# CL 18:1_16:0_18:0_18:1

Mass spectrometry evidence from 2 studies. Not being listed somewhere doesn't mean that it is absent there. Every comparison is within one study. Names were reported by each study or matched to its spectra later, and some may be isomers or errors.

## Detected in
  A549 cells (Homo sapiens): 1 study
  LS174T cells (Homo sapiens): 1 study
  kidney (Mus musculus): 1 study